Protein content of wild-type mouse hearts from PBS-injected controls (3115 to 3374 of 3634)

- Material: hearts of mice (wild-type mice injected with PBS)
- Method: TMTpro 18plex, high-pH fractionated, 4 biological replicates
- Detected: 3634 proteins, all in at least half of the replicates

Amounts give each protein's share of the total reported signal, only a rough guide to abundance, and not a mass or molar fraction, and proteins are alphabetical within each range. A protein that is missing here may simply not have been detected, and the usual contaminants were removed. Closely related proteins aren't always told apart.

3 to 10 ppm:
Multidrug resistance-associated protein 1 (Abcc1) [O35379]; ATP-binding cassette, sub-family C (CFTR/MRP), member 8 (Abcc8) [B2RUS7]; Palmitoyl-protein thioesterase ABHD10, mitochondrial (Abhd10) [Q6PE15]; Putative protein-lysine deacylase ABHD14B (Abhd14b) [Q8VCR7]; ABI family member 3-binding protein (Abi3bp) [A0A338P6S8]; Acyl-coenzyme A thioesterase 8 (Acot8) [P58137]; Long-chain-fatty-acid--CoA ligase 5 (Acsl5) [Q8JZR0]; Alpha-actinin-3 (Actn3) [O88990]; Disintegrin and metalloproteinase domain-containing protein 17 (Adam17) [Q9Z0F8]; Alcohol dehydrogenase 1 (Adh1) [P00329]; 2-aminoethanethiol dioxygenase (Ado) [Q6PDY2]; ADP-dependent glucokinase (Adpgk) [Q8VDL4]; 1-acyl-sn-glycerol-3-phosphate acyltransferase epsilon (Agpat5) [Q9D1E8]; Activator of 90 kDa heat shock protein ATPase homolog 2 (Ahsa2) [Q8N9S3]; Androgen-induced gene 1 protein (Aig1) [Q9D8B1]; A-kinase anchor protein 13 (Akap13) [E9Q394]; Alpha-protein kinase 2 (Alpk2) [Q91ZB0]; Ankyrin repeat and SAM domain-containing protein 1A (Anks1a) [P59672]; Brefeldin A-inhibited guanine nucleotide-exchange protein 1 (Arfgef1) [G3X9K3]; Rho GTPase-activating protein 18 (Arhgap18) [Q8K0Q5]; Rho guanine nucleotide exchange factor 10-like protein (Arhgef10l) [A2AWP8]; ADP-ribosylation factor-like protein 3 (Arl3) [Q9WUL7].
V-type proton ATPase subunit G 1 (Atp6v1g1) [Q9CR51]; Biogenesis of lysosome-related organelles complex 1 subunit 1 (Bloc1s1) [O55102]; Biogenesis of lysosome-related organelles complex 1 subunit 5 (Bloc1s5) [Q8R015]; BolA-like protein 2 (Bola2) [Q8BGS2]; Bisphosphoglycerate mutase (Bpgm) [P15327]; Bromodomain-containing protein 4 (Brd4) [Q9ESU6]; Transcription factor BTF3 homolog 4 (Btf3l4) [Q9CQH7]; Complement component C9 (C9) [P06683]; Serine/threonine-protein kinase MRCK alpha (Cdc42bpa) [Q3UU96]; Protein CDV3 (Cdv3) [Q4VAA2]; Ceramide synthase 2 (Cers2) [Q924Z4]; Ceramide transfer protein (Cert1) [Q9EQG9]; Small ribosomal subunit protein mS37 (Chchd1) [Q9CQA6]; Charged multivesicular body protein 1B1 (Chmp1b1) [Q99LU0]; Protein CLEC16A (Clec16a) [Q80U30]; Consortin (Cnst) [Q8CBC4]; Protein cordon-bleu (Cobl) [Q5NBX1]; Conserved oligomeric Golgi complex subunit 2 (Cog2) [Q921L5]; Cleavage and polyadenylation specificity factor subunit 6 (Cpsf6) [Q6NVF9]; Cartilage-associated protein (Crtap) [Q9CYD3]; Quinone oxidoreductase (Cryz) [P47199]; Tyrosine-protein kinase CSK (Csk) [P41241].
Homeobox protein cut-like 1 (Cux1) [P53564]; Uncharacterized protein C6orf47 homolog (D17h6s53e) [Q9Z1R4]; Leydig cell tumor 10 kDa protein homolog (D8Ertd738e) [Q8R1F0]; Disabled homolog 2 (Dab2) [P98078]; Density-regulated protein (Denr) [Q9CQJ6]; Derlin-1 (Derl1) [Q99J56]; Deoxyguanosine kinase, mitochondrial (Dguok) [Q9QX60]; Dehydrogenase/reductase SDR family member 11 (Dhrs11) [Q3U0B3]; Divergent protein kinase domain 2A (Dipk2a) [Q3USZ8]; DnaJ homolog subfamily C member 15 (Dnajc15) [Q78YY6]; Peroxisomal bifunctional enzyme (Ehhadh) [Q9DBM2]; Eukaryotic translation initiation factor 2A (Eif2a) [Q8BJW6]; Translation initiation factor eIF2B subunit beta (Eif2b2) [Q99LD9]; ELMO domain-containing protein 2 (Elmod2) [Q8BGF6]; Epithelial membrane protein 2 (Emp2) [O88662]; Ephrin type-A receptor 4 (Epha4) [Q03137]; Epsin-3 (Epn3) [Q91W69]; Epiplakin (Eppk1) [Q8R0W0]; Epidermal growth factor receptor substrate 15 (Eps15) [P42567]; ERI1 exoribonuclease 3 (Eri3) [Q8C460]; Exocyst complex component 6B (Exoc6b) [A6H5Z3]; Fatty acid desaturase 3 (Fads3) [Q9JJE7].
Glycosaminoglycan xylosylkinase (Fam20b) [Q8VCS3]; Fructose-1,6-bisphosphatase isozyme 2 (Fbp2) [P70695]; F-box only protein 22 (Fbxo22) [Q78JE5]; Pre-mRNA 3'-end-processing factor FIP1 (Fip1l1) [Q9D824]; Peptidyl-prolyl cis-trans isomerase FKBP5 (Fkbp5) [Q64378]; Fibromodulin (Fmod) [P50608]; Glutamyl-tRNA(Gln) amidotransferase subunit C, mitochondrial (Gatc) [Q8CBY0]; Guanylate-binding protein 7 (Gbp7) [Q91Z40]; Guanine deaminase (Gda) [Q9R111]; Glycerophosphodiester phosphodiesterase 1 (Gde1) [Q9JL56]; Gamma-glutamylcyclotransferase (Ggct) [Q9D7X8]; Glutathione hydrolase 5 proenzyme (Ggt5) [Q9Z2A9]; Glycolipid transfer protein (Gltp) [Q9JL62]; Guanine nucleotide-binding protein G(i) subunit alpha-3 (Gnai3) [Q9DC51]; Platelet glycoprotein Ib beta chain (Gp1bb) [P56400]; Glycerol-3-phosphate acyltransferase 1, mitochondrial (Gpam) [Q61586]; Probable glutathione peroxidase 8 (Gpx8) [Q9D7B7]; Growth factor receptor-bound protein 10 (Grb10) [Q60760]; Intracellular hyaluronan-binding protein 4 (Habp4) [Q9JKS5]; 2-hydroxyacyl-CoA lyase 1 (Hacl1) [Q9QXE0]; Histidine--tRNA ligase, mitochondrial (Hars2) [Q99KK9]; Hepatoma-derived growth factor-related protein 3 (Hdgfl3) [Q9JMG7].
HEAT repeat-containing protein 5B (Heatr5b) [Q8C547]; Homer protein homolog 3 (Homer3) [Q99JP6]; Haptoglobin (Hp) [Q61646]; Hypoxanthine-guanine phosphoribosyltransferase (Hprt1) [P00493]; Serine protease HTRA1 (Htra1) [Q9R118]; Huntingtin (Htt) [P42859]; Interferon-activable protein 211 (Ifi211) [P0DOV1]; Immunoglobulin heavy constant alpha (Igha) [A0A0A6YXW6]; Integrin alpha-9 (Itga9) [B8JK39]; Junctional adhesion molecule C (Jam3) [Q9D8B7]; Junction-mediating and -regulatory protein (Jmy) [Q9QXM1]; Kalirin (Kalrn) [A2CG49]; Kinesin-like protein KIFC3 (Kifc3) [O35231]; Kinesin light chain 4 (Klc4) [Q9DBS5]; Endoribonuclease LACTB2 (Lactb2) [Q99KR3]; Ragulator complex protein LAMTOR5 (Lamtor5) [Q9D1L9]; LanC-like protein 2 (Lancl2) [Q9JJK2]; Galectin-3-binding protein (Lgals3bp) [Q07797]; Legumain (Lgmn) [O89017]; Leiomodin-1 (Lmod1) [Q8BVA4]; U6 snRNA-associated Sm-like protein LSm2 (Lsm2) [O35900]; Latent-transforming growth factor beta-binding protein 1 (Ltbp1) [Q8CG19].
Latent-transforming growth factor beta-binding protein 2 (Ltbp2) [O08999]; Protein LZIC (Lzic) [Q8K3C3]; MAGE family member D2 (Maged2) [Q9ER67]; Microtubule-associated protein 1S (Map1s) [Q8C052]; MTOR-associated protein MEAK7 (Meak7) [Q8K0P3]; Methyltransferase-like 26 (Mettl26) [Q9DCS2]; [F-actin]-monooxygenase MICAL1 (Mical1) [Q8VDP3]; Mitoguardin 2 (Miga2) [Q8BK03]; ER membrane protein complex subunit 5 (Mmgt1) [Q8K273]; MMS19 nucleotide excision repair protein homolog (Mms19) [Q9D071]; Myeloid cell nuclear differentiation antigen-like protein (Mndal) [D0QMC3]; Mannose-P-dolichol utilization defect 1 protein (Mpdu1) [Q9R0Q9]; Myosin phosphatase Rho-interacting protein (Mprip) [P97434]; Myelin protein P0 (Mpz) [P27573]; rRNA methyltransferase 1, mitochondrial (Mrm1) [Q99J25]; Large ribosomal subunit protein bL17m (Mrpl17) [Q9D8P4]; Large ribosomal subunit protein uL18m (Mrpl18) [Q9CQL5]; Large ribosomal subunit protein bL32m (Mrpl32) [Q9DCI9]; Large ribosomal subunit protein mL49 (Mrpl49) [Q9CQ40]; Small ribosomal subunit protein uS17m (Mrps17) [Q9CQE3]; Metastasis-associated protein MTA1 (Mta1) [Q8K4B0]; Mitochondrial translation release factor in rescue (Mtrfr) [Q80VP5].
Major urinary protein 18 (Mup18) [A2BIM8]; Matrix-remodeling-associated protein 7 (Mxra7) [Q9CZH7]; Protein NDRG3 (Ndrg3) [Q9QYF9]; Protein NDRG4 (Ndrg4) [Q8BTG7]; NADH dehydrogenase [ubiquinone] 1 alpha subcomplex subunit 4-like 2 (Ndufa4l2) [Q4FZG9]; NADH dehydrogenase (ubiquinone) complex I, assembly factor 6 (Ndufaf6) [A2AIL4]; NIF3-like protein 1 (Nif3l1) [Q9EQ80]; Neurolysin, mitochondrial (Nln) [Q91YP2]; Natriuretic peptides B (Nppb) [P40753]; Nuclear pore complex protein Nup54 (Nup54) [Q8BTS4]; OCIA domain-containing protein 2 (Ociad2) [Q9D8W7]; ORM1-like protein 3 (Ormdl3) [Q9CPZ6]; Prolyl 3-hydroxylase 1 (P3h1) [Q3V1T4]; Phosphofurin acidic cluster sorting protein 1 (Pacs1) [Q8K212]; Protein mono-ADP-ribosyltransferase PARP12 (Parp12) [Q8BZ20]; Peptide deformylase, mitochondrial (Pdf) [S4R2K0]; Peroxisome biogenesis factor 10 (Pex10) [B1AUE5]; Peroxisomal biogenesis factor 3 (Pex3) [Q9QXY9]; Prefoldin subunit 6 (Pfdn6) [Q03958]; Phosphopentomutase (Pgm2) [Q7TSV4]; Phosphatidylinositol 5-phosphate 4-kinase type-2 alpha (Pip4k2a) [O70172]; Pirin (Pir) [Q9D711].
Phosphatidylserine decarboxylase proenzyme, mitochondrial (Pisd) [Q8BSF4]; Cytosolic phospholipase A2 (Pla2g4a) [P47713]; Multifunctional procollagen lysine hydroxylase and glycosyltransferase LH3 (Plod3) [Q9R0E1]; Pleiotropic regulator 1 (Plrg1) [Q922V4]; Patatin-like phospholipase domain-containing protein 2 (Pnpla2) [Q8BJ56]; Liprin-beta-2 (Ppfibp2) [O35711]; Peptidyl-prolyl cis-trans isomerase E (Ppie) [Q9QZH3]; Peptidyl-prolyl cis-trans isomerase G (Ppig) [A2AR02]; Protein phosphatase 1B (Ppm1b) [P36993]; Protein phosphatase Mn(2+)-dependent 1K (Ppm1k) [Q8BXN7]; Polyglutamine-binding protein 1 (Pqbp1) [Q91VJ5]; Protein kinase C delta type (Prkcd) [P28867]; Pre-mRNA-splicing factor 38A (Prpf38a) [Q4FK66]; Protein PRRC2C (Prrc2c) [Q3TLH4]; Polypyrimidine tract-binding protein 2 (Ptbp2) [Q91Z31]; Serine/threonine-protein phosphatase 2A activator (Ptpa) [P58389]; Tyrosine-protein phosphatase non-receptor type 12 (Ptpn12) [P35831]; Uncharacterized protein FLJ45252 homolog (Q6PIU9); Ras-related protein Rab-28 (Rab28) [Q99KL7]; Ras-related protein Rab-4B (Rab4b) [Q91ZR1]; Prenylated Rab acceptor protein 1 (Rabac1) [Q9Z0S9]; Double-strand-break repair protein rad21 homolog (Rad21) [Q61550].
mRNA export factor (Rae1) [Q8C570]; Splicing factor 45 (Rbm17) [Q8JZX4]; RNA-binding protein 5 (Rbm5) [Q91YE7]; Reticulocalbin-3 (Rcn3) [Q8BH97]; Receptor expression-enhancing protein 1 (Reep1) [Q8BGH4]; Antiviral innate immune response receptor RIG-I (Rigi) [Q6Q899]; GTP-binding protein Rit1 (Rit1) [P70426]; Ribonuclease T2-A (Rnaset2a) [C0HKG5]; E3 ubiquitin-protein ligase RNF25 (Rnf25) [Q9QZR0]; Aminopeptidase B (Rnpep) [Q8VCT3]; Replication protein A 70 kDa DNA-binding subunit (Rpa1) [Q8VEE4]; Regulation of nuclear pre-mRNA domain-containing protein 1B (Rprd1b) [Q9CSU0]; Protein RUFY3 (Rufy3) [Q9D394]; Retinoic acid receptor RXR-gamma (Rxrg) [P28705]; Protein S100-A10 (S100a10) [P08207]; Protein S100-A16 (S100a16) [Q9D708]; Protein S100-A4 (S100a4) [P07091]; Sacsin (Sacs) [Q9JLC8]; Myotubularin-related protein 5 (Sbf1) [Q6ZPE2]; Sodium channel protein type 5 subunit alpha (Scn5a) [Q9JJV9]; Protein SCO2 homolog, mitochondrial (Sco2) [Q8VCL2]; Secernin-3 (Scrn3) [Q3TMH2].
N-terminal kinase-like protein (Scyl1) [Q9EQC5]; Syntenin-1 (Sdcbp) [O08992]; Stromal cell-derived factor 2-like protein 1 (Sdf2l1) [Q9ESP1]; Succinate dehydrogenase assembly factor 2, mitochondrial (Sdhaf2) [Q8C6I2]; Succinate dehydrogenase assembly factor 3, mitochondrial (Sdhaf3) [Q8BQU3]; Protein transport protein Sec23B (Sec23b) [Q9D662]; Protein sel-1 homolog 1 (Sel1l) [Q9Z2G6]; Sentrin-specific protease 7 (Senp7) [Q8BUH8]; Glia-derived nexin (Serpine2) [Q07235]; Secreted frizzled-related protein 1 (Sfrp1) [Q8C4U3]; Epsilon-sarcoglycan (Sgce) [O70258]; Protein Shroom3 (Shroom3) [Q9QXN0]; Solute carrier family 35 member F6 (Slc35f6) [Q8VE96]; Anion exchange protein 3 (Slc4a3) [P16283]; Schlafen family member 5 (Slfn5) [Q8CBA2]; Structural maintenance of chromosomes flexible hinge domain-containing protein 1 (Smchd1) [Q6P5D8]; Small integral membrane protein 8 (Smim8) [Q9CQQ0]; Gamma-synuclein (Sncg) [Q9Z0F7]; Sorting nexin-17 (Snx17) [Q8BVL3]; SPARC (Sparc) [P07214]; Steroid receptor RNA activator 1 (Sra1) [Q80VJ2]; Striatin (Strn) [O55106].
Syntaxin-8 (Stx8) [O88983]; Syntaxin-binding protein 2 (Stxbp2) [Q64324]; Small ubiquitin-related modifier 1 (Sumo1) [P63166]; Transcription elongation factor SPT5 (Supt5h) [O55201]; Switch-associated protein 70 (Swap70) [Q6A028]; Serine/threonine-protein kinase TAO1 (Taok1) [Q5F2E8]; Antigen peptide transporter 1 (Tap1) [P21958]; Transcription elongation regulator 1 (Tcerg1) [Q8CGF7]; Transcription factor EB (Tfeb) [Q9R210]; Transforming growth factor beta-1-induced transcript 1 protein (Tgfb1i1) [Q62219]; T-cell-specific guanine nucleotide triphosphate-binding protein 2 (Tgtp2) [Q3T9E4]; THO complex subunit 7 homolog (Thoc7) [Q7TMY4]; Thyroid hormone-inducible hepatic protein (Thrsp) [Q62264]; Thy-1 membrane glycoprotein (Thy1) [P01831]; Tropomodulin-2 (Tmod2) [Q9JKK7]; Troponin I, slow skeletal muscle (Tnni1) [Q9WUZ5]; Torsin-1A-interacting protein 2 (Tor1aip2) [Q8BYU6]; Tumor protein D52 (Tpd52) [Q62393]; Trafficking protein particle complex subunit 10 (Trappc10) [Q3TLI0]; E3 ubiquitin-protein ligase TRIM47 (Trim47) [Q8C0E3]; Mitochondrial tRNA-specific 2-thiouridylase 1 (Trmu) [Q9DAT5]; Tubulin gamma-1 chain (Tubg1) [P83887].
Ubiquitin-associated domain-containing protein 1 (Ubac1) [Q8VDI7]; Ubiquitin-associated protein 2 (Ubap2) [Q91VX2]; (E3-independent) E2 ubiquitin-conjugating enzyme UBE2O (Ube2o) [Q6ZPJ3]; Ubiquitin-protein ligase E3C (Ube3c) [Q80U95]; Protein unc-45 homolog A (Unc45a) [Q99KD5]; Ubiquitin carboxyl-terminal hydrolase 2 (Usp2) [O88623]; Vacuolar protein sorting-associated protein 18 homolog (Vps18) [Q8R307]; Vacuolar protein sorting-associated protein 33A (Vps33a) [Q9D2N9]; Vacuolar protein sorting-associated protein 37C (Vps37c) [Q8R105]; WD repeat-containing protein 18 (Wdr18) [Q4VBE8]; WD repeat-containing protein 43 (Wdr43) [Q6ZQL4]; WD repeat-containing protein 7 (Wdr7) [Q920I9]; Pre-mRNA-splicing factor SYF1 (Xab2) [Q9DCD2]; YLP motif-containing protein 1 (Ylpm1) [Q9R0I7]; YTH domain-containing protein 1 (Ythdc1) [E9Q5K9]; Zinc finger CCCH domain-containing protein 18 (Zc3h18) [Q0P678]; Zinc finger protein 638 (Znf638) [Q61464]; NFX1-type zinc finger-containing protein 1 (Znfx1) [Q8R151].